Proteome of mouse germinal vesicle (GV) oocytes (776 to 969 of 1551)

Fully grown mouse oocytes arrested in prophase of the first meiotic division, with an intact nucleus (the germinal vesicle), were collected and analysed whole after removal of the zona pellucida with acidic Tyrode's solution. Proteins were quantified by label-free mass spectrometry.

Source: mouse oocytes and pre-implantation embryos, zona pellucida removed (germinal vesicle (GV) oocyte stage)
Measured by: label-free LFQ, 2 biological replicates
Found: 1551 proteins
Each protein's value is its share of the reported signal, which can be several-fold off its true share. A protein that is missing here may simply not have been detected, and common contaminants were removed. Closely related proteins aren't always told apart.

776. Acbd3 – Golgi resident protein GCP60	59 ppm
777. Rpl3 – Large ribosomal subunit protein uL3	58 ppm, seen in 1 of 2
778. Rbm24/Rbm38 – RNA-binding protein 24	58 ppm
779. Polr2d – DNA-directed RNA polymerase II subunit RPB4	58 ppm
780. Eef2k – Eukaryotic elongation factor 2 kinase	58 ppm
781. Ppp5c – Serine/threonine-protein phosphatase 5	58 ppm
782. Rpl13a – Large ribosomal subunit protein uL13	58 ppm
783. Pik3r1 – Phosphatidylinositol 3-kinase regulatory subunit alpha	57 ppm
784. Arl3 – ADP-ribosylation factor-like protein 3	57 ppm
785. Osbpl8 – Oxysterol-binding protein-related protein 8	57 ppm
786. Eif5 – Eukaryotic translation initiation factor 5	57 ppm
787. Prxl2a – Peroxiredoxin-like 2A	57 ppm
788. Lyplal1 – Lysophospholipase-like protein 1	57 ppm
789. Fxr2 – RNA-binding protein FXR2	56 ppm
790. Esyt1 – Extended synaptotagmin-1	56 ppm
791. Ube2l3 – Ubiquitin-conjugating enzyme E2 L3	56 ppm
792. Tdrd1 – Tudor domain-containing protein 1	56 ppm
793. Srsf3 – Serine/arginine-rich splicing factor 3	56 ppm
794. Plin3 – Perilipin-3	56 ppm
795. Rab8a – Ras-related protein Rab-8A	55 ppm
796. Pex11b – Peroxisomal membrane protein 11B	55 ppm
797. Psmd8 – 26S proteasome non-ATPase regulatory subunit 8	55 ppm
798. Aimp1 – Aminoacyl tRNA synthase complex-interacting multifunctional protein 1	55 ppm
799. Ap1m2 – AP-1 complex subunit mu-2	55 ppm
800. Nup93 – Nuclear pore complex protein Nup93	55 ppm
801. Psmb2 – Proteasome subunit beta type-2	55 ppm
802. Lamtor3 – Ragulator complex protein LAMTOR3	54 ppm
803. Arl2 – ADP-ribosylation factor-like protein 2	54 ppm
804. Tacc2 – Transforming acidic coiled-coil-containing protein 2	54 ppm
805. Sdhb – Succinate dehydrogenase [ubiquinone] iron-sulfur subunit, mitochondrial	54 ppm
806. Vta1 – Vacuolar protein sorting-associated protein VTA1 homolog	54 ppm
807. Cdc37 – Hsp90 co-chaperone Cdc37	53 ppm
808. Flna – Filamin-A	53 ppm
809. Rmdn3 – Regulator of microtubule dynamics protein 3	53 ppm
810. Eif3a – Eukaryotic translation initiation factor 3 subunit A	53 ppm
811. Ssrp1 – FACT complex subunit SSRP1	53 ppm
812. Ddi2 – Protein DDI1 homolog 2	53 ppm
813. Pgp – Glycerol-3-phosphate phosphatase	53 ppm
814. Copg2 – Coatomer subunit gamma-2	52 ppm
815. Rfk – Riboflavin kinase	52 ppm
816. Hectd1 – E3 ubiquitin-protein ligase HECTD1	52 ppm
817. Tbcd – Tubulin-specific chaperone D	52 ppm
818. Ubqln1 – Ubiquilin-1	52 ppm
819. Pdxdc1 – Pyridoxal-dependent decarboxylase domain-containing protein 1	52 ppm
820. Clybl – Citramalyl-CoA lyase, mitochondrial	52 ppm
821. Paics – Bifunctional phosphoribosylaminoimidazole carboxylase/phosphoribosylaminoimidazole succinocarboxamide synthetase	52 ppm
822. Rps28 – Small ribosomal subunit protein eS28	52 ppm
823. Nt5c2 – Cytosolic purine 5'-nucleotidase	52 ppm
824. Uqcrfs1 – Cytochrome b-c1 complex subunit Rieske, mitochondrial	52 ppm
825. Tubb2b – Tubulin beta-2B chain	51 ppm, seen in 1 of 2
826. Esd – S-formylglutathione hydrolase	51 ppm
827. Pgd – 6-phosphogluconate dehydrogenase, decarboxylating	50 ppm
828. Slc25a35 – Solute carrier family 25 member 35	50 ppm
829. Dync1li1 – Cytoplasmic dynein 1 light intermediate chain 1	50 ppm
830. Prdx6 – Peroxiredoxin-6	49 ppm
831. Anp32a – Acidic leucine-rich nuclear phosphoprotein 32 family member A	49 ppm
832. Cab39l – Calcium-binding protein 39-like	49 ppm
833. Erp44 – Endoplasmic reticulum resident protein 44	49 ppm
834. Hars1 – Histidine--tRNA ligase, cytoplasmic	48 ppm
835. Wdr5 – WD repeat-containing protein 5	48 ppm
836. Actr1a/Actr1b – Alpha-centractin	48 ppm
837. Rps21 – Small ribosomal subunit protein eS21	48 ppm
838. Pfdn6 – Prefoldin subunit 6	47 ppm
839. Napa – Alpha-soluble NSF attachment protein	47 ppm
840. Parl – Presenilin-associated rhomboid-like protein, mitochondrial	47 ppm
841. Epb41l2 – Band 4.1-like protein 2	47 ppm
842. Rab5a – Ras-related protein Rab-5A	47 ppm
843. Rpl8 – Large ribosomal subunit protein uL2	46 ppm
844. Ppp1cc – Serine/threonine-protein phosphatase PP1-gamma catalytic subunit	46 ppm
845. Pgrmc2 – Membrane-associated progesterone receptor component 2	46 ppm
846. Kif23 – Kinesin-like protein KIF23	46 ppm
847. Pik3r4 – Phosphoinositide 3-kinase regulatory subunit 4	46 ppm
848. Relch – RAB11-binding protein RELCH	46 ppm
849. Tnpo1 – Transportin-1	45 ppm
850. Txndc17 – Thioredoxin domain-containing protein 17	45 ppm
851. Rpl28 – Large ribosomal subunit protein eL28	45 ppm, seen in 1 of 2
852. Trap1 – Heat shock protein 75 kDa, mitochondrial	45 ppm
853. Camk2g – Calcium/calmodulin-dependent protein kinase type II subunit gamma	45 ppm
854. Ubl4a – Ubiquitin-like protein 4A	45 ppm
855. Psmd7 – 26S proteasome non-ATPase regulatory subunit 7	45 ppm
856. Acot7 – Cytosolic acyl coenzyme A thioester hydrolase	45 ppm
857. Kif2a – Kinesin-like protein KIF2A	44 ppm
858. Aip – AH receptor-interacting protein	44 ppm
859. Kntc1 – Kinetochore-associated protein 1	44 ppm
860. Eif3c – Eukaryotic translation initiation factor 3 subunit C	44 ppm
861. Eif3j1/Eif3j2 – Eukaryotic translation initiation factor 3 subunit J-A	44 ppm
862. Ubfd1 – Ubiquitin domain-containing protein UBFD1	44 ppm
863. Rpl17 – Large ribosomal subunit protein uL22	44 ppm
864. Htra2 – Serine protease HTRA2, mitochondrial	44 ppm
865. Ndufb10 – NADH dehydrogenase [ubiquinone] 1 beta subcomplex subunit 10	44 ppm
866. Lsm7 – U6 snRNA-associated Sm-like protein LSm7	44 ppm, seen in 1 of 2
867. Mtx2 – Metaxin-2	43 ppm
868. Ndufa13 – NADH dehydrogenase [ubiquinone] 1 alpha subcomplex subunit 13	43 ppm
869. Pigs – GPI-anchor transamidase component PIGS	43 ppm
870. Sms – Spermine synthase	43 ppm
871. Gja1 – Gap junction alpha-1 protein	43 ppm
872. Rpl36a – Large ribosomal subunit protein eL42	43 ppm
873. Pisd – Phosphatidylserine decarboxylase proenzyme, mitochondrial	43 ppm
874. Eif2b1 – Translation initiation factor eIF2B subunit alpha	43 ppm
875. Mapk3 – Mitogen-activated protein kinase 3	43 ppm
876. Ehd4 – EH domain-containing protein 4	42 ppm
877. Pbdc1 – Protein PBDC1	42 ppm
878. Oat – Ornithine aminotransferase, mitochondrial	42 ppm
879. Ftl1 – Ferritin light chain 1	42 ppm
880. Hmox2 – Heme oxygenase 2	42 ppm
881. Dynll1 – Dynein light chain 1, cytoplasmic	42 ppm, seen in 1 of 2
882. Cox6b1 – Cytochrome c oxidase subunit 6B1	42 ppm
883. Eif3b – Eukaryotic translation initiation factor 3 subunit B	42 ppm
884. Gclm – Glutamate--cysteine ligase regulatory subunit	42 ppm
885. Izumo1r – Sperm-egg fusion protein Juno	42 ppm
886. Clpb – Mitochondrial disaggregase	42 ppm
887. Pcca – Propionyl-CoA carboxylase alpha chain, mitochondrial	42 ppm
888. Slc30a3 – Probable proton-coupled zinc antiporter SLC30A3	42 ppm
889. Ap2b1 – AP-2 complex subunit beta	41 ppm
890. Stmn1 – Stathmin	41 ppm
891. Atl3 – Atlastin-3	41 ppm
892. Rplp1 – Large ribosomal subunit protein P1	41 ppm
893. Gnas – Guanine nucleotide-binding protein G(s) subunit alpha isoforms short	41 ppm
894. Bola2 – BolA-like protein 2	41 ppm
895. Gk – Glycerol kinase	41 ppm
896. Gsta1/Gsta2 – Glutathione S-transferase A1	41 ppm
897. Tpm3 – Tropomyosin alpha-3 chain	41 ppm, seen in 1 of 2
898. Rala – Ras-related protein Ral-A	40 ppm
899. Eif3i – Eukaryotic translation initiation factor 3 subunit I	40 ppm
900. Nfs1 – Cysteine desulfurase	40 ppm
901. Bmp15 – Bone morphogenetic protein 15	40 ppm
902. Pfkl – ATP-dependent 6-phosphofructokinase, liver type	40 ppm
903. Prkar1a – cAMP-dependent protein kinase type I-alpha regulatory subunit	40 ppm
904. Ppme1 – Protein phosphatase methylesterase 1	40 ppm
905. Rps2 – Small ribosomal subunit protein uS5	40 ppm
906. Rragc/Rragd – Ras-related GTP-binding protein C	40 ppm
907. Rraga – Ras-related GTP-binding protein A	40 ppm
908. Rras2 – Ras-related protein R-Ras2	39 ppm
909. Lypla2 – Acyl-protein thioesterase 2	39 ppm
910. Gfpt1 – Glutamine--fructose-6-phosphate aminotransferase [isomerizing] 1	39 ppm
911. Eif3m – Eukaryotic translation initiation factor 3 subunit M	39 ppm
912. Dnajc9 – DnaJ homolog subfamily C member 9	39 ppm
913. Pex14 – Peroxisomal membrane protein PEX14	39 ppm
914. Ube2o – (E3-independent) E2 ubiquitin-conjugating enzyme UBE2O	39 ppm
915. Entpd6 – Ectonucleoside triphosphate diphosphohydrolase 6	39 ppm
916. Ivd – Isovaleryl-CoA dehydrogenase, mitochondrial	39 ppm
917. Arih1 – E3 ubiquitin-protein ligase ARIH1	38 ppm
918. Lsm3 – U6 snRNA-associated Sm-like protein LSm3	38 ppm, seen in 1 of 2
919. Armc1 – Armadillo repeat-containing protein 1	38 ppm
920. Ppid – Peptidyl-prolyl cis-trans isomerase D	38 ppm
921. Cip2a – Protein CIP2A	38 ppm
922. Acot13 – Acyl-coenzyme A thioesterase 13	38 ppm
923. Ipo7 – Importin-7	38 ppm
924. Surf4 – Surfeit locus protein 4	38 ppm
925. Tyms – Thymidylate synthase	38 ppm
926. Ero1b – ERO1-like protein beta	37 ppm
927. Ap1m1 – AP-1 complex subunit mu-1	37 ppm
928. Ptpn11 – Tyrosine-protein phosphatase non-receptor type 11	37 ppm
929. Glud1 – Glutamate dehydrogenase 1, mitochondrial	37 ppm
930. Micu1 – Calcium uptake protein 1, mitochondrial	36 ppm
931. Nars1 – Asparagine--tRNA ligase, cytoplasmic	36 ppm
932. Rpl37a – Large ribosomal subunit protein eL43	36 ppm
933. Tbc1d15 – TBC1 domain family member 15	36 ppm
934. Ist1 – IST1 homolog	36 ppm
935. Dop1b – Protein DOP1B	36 ppm
936. Rpl35 – Large ribosomal subunit protein uL29	36 ppm, seen in 1 of 2
937. Trappc5 – Trafficking protein particle complex subunit 5	36 ppm
938. Aars1 – Alanine--tRNA ligase, cytoplasmic	36 ppm
939. Gsr – Glutathione reductase, mitochondrial	36 ppm
940. Dtymk – Thymidylate kinase	36 ppm
941. Lpcat1 – Lysophosphatidylcholine acyltransferase 1	36 ppm
942. Sbds – Ribosome maturation protein SBDS	36 ppm
943. Nub1 – NEDD8 ultimate buster 1	36 ppm
944. Faah – Fatty-acid amide hydrolase 1	35 ppm
945. Ola1 – Obg-like ATPase 1	35 ppm
946. Rab5b – Ras-related protein Rab-5B	35 ppm
947. Adrm1 – Proteasomal ubiquitin receptor ADRM1	35 ppm
948. Ptpn18 – Tyrosine-protein phosphatase non-receptor type 18	35 ppm
949. Fsd1 – Fibronectin type III and SPRY domain-containing protein 1	35 ppm
950. Dnajc3 – DnaJ homolog subfamily C member 3	35 ppm
951. Isca1 – Iron-sulfur cluster assembly 1 homolog, mitochondrial	34 ppm
952. Srprb – Signal recognition particle receptor subunit beta	34 ppm, seen in 1 of 2
953. Rab4b – Ras-related protein Rab-4B	34 ppm
954. Eif4e – Eukaryotic translation initiation factor 4E	34 ppm
955. Eif3g – Eukaryotic translation initiation factor 3 subunit G	34 ppm
956. Abcf3 – ATP-binding cassette sub-family F member 3	34 ppm
957. Bag6 – Large proline-rich protein BAG6	34 ppm
958. Ctps2 – CTP synthase 2	33 ppm
959. Usp14 – Ubiquitin carboxyl-terminal hydrolase 14	33 ppm
960. Znrd2 – Protein ZNRD2	33 ppm
961. Lhpp – Phospholysine phosphohistidine inorganic pyrophosphate phosphatase	33 ppm
962. Rhot2 – Mitochondrial Rho GTPase 2	33 ppm
963. Crk – Adapter molecule crk	32 ppm
964. Asz1 – Ankyrin repeat, SAM and basic leucine zipper domain-containing protein 1	32 ppm
965. Rmdn1 – Regulator of microtubule dynamics protein 1	32 ppm
966. Rap1gds1 – Rap1 GTPase-GDP dissociation stimulator 1	32 ppm
967. Nlrp9c – NACHT, LRR and PYD domains-containing protein 9C	32 ppm
968. Strn – Striatin	32 ppm
969. Cab39 – Calcium-binding protein 39	32 ppm